== Proteins in conditioned medium of cultured sheep amniotic epithelial cells (1 to 297 of 2379) ==

Amniotic epithelial cells were isolated from the amniotic membranes of mid-gestation sheep and grown with progesterone, which limits their tendency to turn into mesenchymal-like cells. After a switch to serum-free medium, the cells conditioned fresh medium for a day, and all the proteins they released, both soluble and vesicle-bound, were measured. This is the unstimulated control condition of a study on how an inflammatory stimulus (bacterial lipopolysaccharide) changes what these cells secrete.

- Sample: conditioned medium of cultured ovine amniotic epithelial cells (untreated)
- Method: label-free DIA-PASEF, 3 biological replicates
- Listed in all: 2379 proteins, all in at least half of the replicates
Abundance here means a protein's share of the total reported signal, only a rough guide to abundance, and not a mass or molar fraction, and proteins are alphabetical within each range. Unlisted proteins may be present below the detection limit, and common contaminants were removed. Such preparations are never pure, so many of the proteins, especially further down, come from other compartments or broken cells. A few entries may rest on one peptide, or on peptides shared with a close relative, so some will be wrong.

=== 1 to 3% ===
gene or accession	protein name
DCN	Decorin
JEQ12_002924	Collagen alpha-1(I) chain
JEQ12_009821	Fibronectin
JEQ12_012652	Plasminogen activator inhibitor 1
JEQ12_014354	IF rod domain-containing protein
JEQ12_015331	Fibrillar collagen NC1 domain-containing protein
JEQ12_017076	Versican core protein
SPARC	SPARC
W5NTT7	
W5Q233	
W5QDG7	

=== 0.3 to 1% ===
gene	description
ACTB	Actin, cytoplasmic 1
ANXA2	Annexin A2
CSN3	Kappa-casein
FSTL1	Follistatin-related protein 1
HSP70	Heat shock 70 kDa protein
HSPCA	Heat shock protein alpha
IGFBP-3	Insulin-like growth factor-binding protein 3
IGFBP2	Insulin-like growth factor-binding protein 2
IGFBP3	Insulin-like growth factor-binding protein 3
JEQ12_000269	Peroxiredoxin-1
JEQ12_000920	Ras-related protein Rab-13
JEQ12_001909	Collagen alpha-1(VI) chain
JEQ12_002805	IF rod domain-containing protein
JEQ12_003144	Beta-enolase
JEQ12_004197	Vimentin
JEQ12_004853	WAP four-disulfide core domain protein 1
JEQ12_009437	Collagen alpha-1(III) chain
JEQ12_010399	Uncharacterized protein
JEQ12_010976	Serum amyloid A protein
JEQ12_012287	Heat shock protein 75 kDa, mitochondrial
JEQ12_013049	Annexin
JEQ12_014106	STAM-binding protein
JEQ12_014349	Uncharacterized protein
JEQ12_014350	Keratin, type II cytoskeletal 8
JEQ12_014357	Uncharacterized protein
JEQ12_014359	IF rod domain-containing protein
JEQ12_014366	Keratin, type II cytoskeletal 7
JEQ12_014413	IF rod domain-containing protein
JEQ12_014972	Alpha-2-macroglobulin
JEQ12_015234	Fibulin-1
JEQ12_016412	Complement C3
JEQ12_016815	Transforming growth factor-beta-induced protein ig-h3
JEQ12_017501	Alpha-fetoprotein
JEQ12_017855	Pyruvate kinase
JEQ12_018084	Thrombospondin-1
JEQ12_018277	Fibrillin-1
JEQ12_018597	Collagen alpha-1(XII) chain
JEQ12_018838	CCN family member 2
JEQ12_019702	Angiotensin-converting enzyme
JEQ12_020190	Calponin-homology (CH) domain-containing protein
LUM	Lumican
MMP2	72 kDa type IV collagenase
P12725	Alpha-1-antiproteinase
SPP1	Osteopontin
TIMP1	Metalloproteinase inhibitor 1
VIM	Vimentin
W5Q160	

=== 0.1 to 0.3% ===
gene	description
AHSG	Alpha-2-HS-glycoprotein
ALDOA	Fructose-bisphosphate aldolase
B2M	Beta-2-microglobulin
CFL1	Cofilin-1
COL4A3	Alpha-3 type IV collagen
CSN1S2	Alpha-S2-casein
EEF2	Elongation factor 2
FST	Follistatin
GAPDH	Glyceraldehyde-3-phosphate dehydrogenase
JEQ12_000079	Collagen alpha-3(VI) chain
JEQ12_000688	Monocarboxylate transporter 1
JEQ12_001230	T-complex protein 1 subunit theta
JEQ12_001731	Procollagen-lysine,2-oxoglutarate 5-dioxygenase 2
JEQ12_001765	Coatomer subunit beta'
JEQ12_001804	Signal recognition particle receptor subunit beta
JEQ12_001910	Collagen alpha-2(VI) chain
JEQ12_002321	Uncharacterized protein
JEQ12_002367	Uncharacterized protein
JEQ12_002549	Protein disulfide-isomerase
JEQ12_002551	Rho GDP-dissociation inhibitor 1
JEQ12_002809	SWI/SNF-related matrix-associated actin-dependent regulator of chromatin subfamily E member 1
JEQ12_002850	LIM and SH3 domain protein 1
JEQ12_003085	RNA helicase
JEQ12_003143	Profilin
JEQ12_003274	Uncharacterized protein
JEQ12_003476	Fibromodulin
JEQ12_003725	Calsyntenin-1
JEQ12_003735	phosphopyruvate hydratase
JEQ12_003936	Laminin subunit gamma-1
JEQ12_003937	Laminin subunit gamma-2
JEQ12_003998	Laminin subunit beta-3
JEQ12_004687	WAP four-disulfide core domain protein 2
JEQ12_005526	Nucleobindin-1
JEQ12_005860	L-lactate dehydrogenase
JEQ12_005895	FERM domain-containing protein
JEQ12_005951	Apolipoprotein A-I
JEQ12_005955	Transgelin
JEQ12_006459	CD44 antigen
JEQ12_007564	THAP-type domain-containing protein
JEQ12_007709	Hyaluronan and proteoglycan link protein 3
JEQ12_007850	Laminin G domain-containing protein
JEQ12_007972	Protein disulfide-isomerase
JEQ12_008066	Cytoplasmic dynein 1 heavy chain 1
JEQ12_008362	Calponin-homology (CH) domain-containing protein
JEQ12_008539	FYVE and coiled-coil domain-containing protein 1
JEQ12_008695	Tenascin
JEQ12_008755	Elongator complex protein 1
JEQ12_008958	Metalloendopeptidase
JEQ12_009056	Tropomyosin alpha-4 chain
JEQ12_009316	Clusterin
JEQ12_009436	Fibrillar collagen NC1 domain-containing protein
JEQ12_009872	Tubulin alpha chain
JEQ12_009902	Glia-derived nexin
JEQ12_010041	Wiskott-Aldrich syndrome protein family member
JEQ12_010138	Basement membrane-specific heparan sulfate proteoglycan core protein
JEQ12_010806	Desmoplakin
JEQ12_010969	L-lactate dehydrogenase
JEQ12_011511	Retinol-binding protein
JEQ12_011641	non-specific serine/threonine protein kinase
JEQ12_011723	Serine protease HTRA1
JEQ12_011923	Laminin subunit alpha-3
JEQ12_011991	Tubulin beta chain
JEQ12_012663	Motile sperm domain-containing protein 3
JEQ12_012867	F-actin cross-linking protein
JEQ12_012929	Serglycin
JEQ12_013386	Fibrillar collagen NC1 domain-containing protein
JEQ12_013504	Uncharacterized protein
JEQ12_013547	Endoplasmic reticulum chaperone BIP
JEQ12_013795	Heat shock cognate 71 kDa protein
JEQ12_014345	Insulin-like growth factor-binding protein 6
JEQ12_014353	IF rod domain-containing protein
JEQ12_014360	IF rod domain-containing protein
JEQ12_014448	Fibrillar collagen NC1 domain-containing protein
JEQ12_014609	EF-hand domain-containing protein
JEQ12_014739	Endoplasmin
JEQ12_014795	Myosin-9
JEQ12_014878	L-lactate dehydrogenase
JEQ12_015642	Adipocyte enhancer-binding protein 1
JEQ12_015697	Calumenin
JEQ12_015699	Calponin-homology (CH) domain-containing protein
JEQ12_016129	Tropomyosin alpha-4 chain
JEQ12_016165	Caspase-14
JEQ12_016251	Calreticulin
JEQ12_016652	Small ribosomal subunit protein RACK1
JEQ12_016993	Profilin
JEQ12_017167	Annexin
JEQ12_017442	Insulin-like growth factor-binding protein 7
JEQ12_017505	C-X-C motif chemokine
JEQ12_017616	WD repeat-containing protein 1
JEQ12_018195	Tropomyosin alpha-1 chain
JEQ12_018225	Glycine cleavage system H protein, mitochondrial
JEQ12_018371	C-1-tetrahydrofolate synthase, cytoplasmic
JEQ12_018375	Heat shock-related 70 kDa protein 2
JEQ12_018405	Uncharacterized protein
JEQ12_018469	Latent-transforming growth factor beta-binding protein 2
JEQ12_018593	Elongation factor 1-alpha
JEQ12_019141	Plectin
JEQ12_019476	14-3-3 domain-containing protein
JEQ12_019601	Matrix-remodeling-associated protein 5
JEQ12_019750	thioredoxin-dependent peroxiredoxin
LAMA4	Laminin subunit alpha-4
LF	Lactotransferrin
MMP13	Collagenase 3
P67976	Beta-lactoglobulin-1/B
Prdx6	Peroxiredoxin-6
RPS8	40S ribosomal protein S8
SAA1	Serum amyloid A protein
SERPINH1	Serpin H1
UBA52/UBB	Ubiquitin-ribosomal protein eL40 fusion protein
W5NQS5	
W5NS06	
W5NX51	
W5NZX3	
W5P8W6	
W5Q6A0	
W5Q6E8	

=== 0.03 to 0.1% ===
gene	description
BGN	Biglycan
CALM2	Calmodulin
CSN2	Beta-casein
CST3	Cystatin C
CTSB	Cathepsin B
GSN	Gelsolin
HBB/HBBC	Hemoglobin subunit beta
HSP10	10 kDa heat shock protein, mitochondrial
IGFBP-7	Insulin-like growth factor-binding protein 7
JEQ12_000178	Peptidyl-prolyl cis-trans isomerase E
JEQ12_000182	Adenylyl cyclase-associated protein
JEQ12_000475	Nexilin
JEQ12_000508	CCN family member 1
JEQ12_000649	Macrophage colony-stimulating factor 1
JEQ12_000786	Histone H4
JEQ12_000903	Protein S100
JEQ12_000979	Prelamin-A/C
JEQ12_001058	Transgelin
JEQ12_001241	Amyloid-beta A4 protein
JEQ12_001333	CD166 antigen
JEQ12_001372	VASt domain-containing protein
JEQ12_002032	Uncharacterized protein
JEQ12_002086	Periostin
JEQ12_002322	Collagen IV NC1 domain-containing protein
JEQ12_002755	peptidylprolyl isomerase
JEQ12_002756	Endoplasmic reticulum protein SC65
JEQ12_002762	Keratin, type I cytoskeletal 19
JEQ12_002919	Uncharacterized protein
JEQ12_003050	Myosin-10
JEQ12_003208	Serpin domain-containing protein
JEQ12_003383	Clathrin heavy chain
JEQ12_003648	Uncharacterized protein
JEQ12_003918	Sulfhydryl oxidase
JEQ12_004058	Cysteine and glycine-rich protein 1
JEQ12_004112	Inter-alpha-trypsin inhibitor heavy chain H2
JEQ12_004239	ADF-H domain-containing protein
JEQ12_004573	Adenosylhomocysteinase
JEQ12_004922	Tubulin beta chain
JEQ12_005112	Cadherin-1
JEQ12_005272	Uncharacterized protein
JEQ12_005321	Spectrin beta chain
JEQ12_005511	Large ribosomal subunit protein uL15/eL18 domain-containing protein
JEQ12_005581	Myosin-14
JEQ12_005742	Small ribosomal subunit protein uS4
JEQ12_006072	Dickkopf-related protein 3
JEQ12_006099	Large ribosomal subunit protein uL15
JEQ12_006376	Small ribosomal subunit protein uS3
JEQ12_006797	Large ribosomal subunit protein uL30
JEQ12_006838	Uncharacterized protein
JEQ12_006859	Endothelial cell-specific molecule 1
JEQ12_006866	Follistatin
JEQ12_007343	Tyrosine-protein phosphatase non-receptor type
JEQ12_007875	Semaphorin-7A
JEQ12_008269	Actin-related protein 2/3 complex subunit 4
JEQ12_008339	26S proteasome non-ATPase regulatory subunit 6
JEQ12_008841	Mimecan
JEQ12_008868	Golgi membrane protein 1
JEQ12_008941	Lysyl oxidase homolog
JEQ12_009055	Uncharacterized protein
JEQ12_009071	Transitional endoplasmic reticulum ATPase
JEQ12_009103	Annexin
JEQ12_009209	40S ribosomal protein S6
JEQ12_010240	Collagen alpha-2(XI) chain
JEQ12_010532	Corneodesmosin
JEQ12_010830	Serine/threonine-protein kinase PRP4 homolog
JEQ12_011133	PDZ domain-containing protein
JEQ12_011134	Elongation factor 1-gamma
JEQ12_011537	Metalloendopeptidase
JEQ12_011642	Collagen alpha-1(XVII) chain
JEQ12_011857	Serpin domain-containing protein
JEQ12_011906	Cadherin domain-containing protein
JEQ12_011961	EF-hand domain-containing protein
JEQ12_012011	ATP synthase subunit alpha
JEQ12_012179	Mesothelin
JEQ12_012318	RNA binding protein fox-1 homolog 1
JEQ12_012624	Malate dehydrogenase
JEQ12_012626	Heat shock protein beta-1
JEQ12_012747	Fascin
JEQ12_012959	Prosaposin
JEQ12_012988	Vinculin
JEQ12_013729	EMILIN-1
JEQ12_013776	K Homology domain-containing protein
JEQ12_013859	Macrophage-capping protein
JEQ12_013953	Reticulon
JEQ12_014351	IF rod domain-containing protein
JEQ12_014501	lysozyme
JEQ12_014575	Prolow-density lipoprotein receptor-related protein 1
JEQ12_014590	ATP synthase subunit beta
JEQ12_015116	Galectin
JEQ12_015193	Alpha-galactosidase
JEQ12_015489	Laminin subunit beta-1
JEQ12_015565	Glycine--tRNA ligase
JEQ12_015600	Heterogeneous nuclear ribonucleoproteins A2/B1
JEQ12_015632	Peptidyl-prolyl cis-trans isomerase
JEQ12_015735	Caldesmon
JEQ12_015860	Protein disulfide-isomerase A4
JEQ12_016295	Tropomyosin alpha-3 chain
JEQ12_016729	Follistatin-related protein 3
JEQ12_016982	Annexin
JEQ12_017371	Ubiquitin carboxyl-terminal hydrolase
JEQ12_017542	Annexin
JEQ12_018659	alpha-1,2-Mannosidase
JEQ12_018720	[F-actin]-monooxygenase MICAL1
JEQ12_018835	Arginase
JEQ12_018984	T-complex protein 1 subunit alpha
JEQ12_019526	Peptidyl-prolyl cis-trans isomerase
JEQ12_019915	FERM domain-containing protein
JEQ12_020185	Rab GDP dissociation inhibitor
MIF	Macrophage migration inhibitory factor
P02083	Hemoglobin fetal subunit beta
PAI-1	Plasminogen activator inhibitor 1
PDIA6	Protein disulfide-isomerase A6
PLS3	Plastin-3
RAB8A	small monomeric GTPase
RPS21	40S ribosomal protein S21
TPI1	Triosephosphate isomerase
TXN	Thioredoxin
W5NT02	
W5NYE6	
W5P8Y7	
W5Q4M3	
W5Q958	
YWHAZ	14-3-3 protein zeta/delta

Extracellular matrix and matricellular proteins lead the list: fibronectin, collagens I and III, versican, decorin, lumican, SPARC, TGFBI and fibrillin-1, together with the protease regulators PAI-1, TIMP1 and MMP2. Both vimentin and keratin 8 are detected, consistent with the mixed epithelial and mesenchymal character these cells take on in culture. Plasma-type proteins such as alpha-2-macroglobulin and complement C3 may partly be carried over from the fetal bovine serum used before conditioning.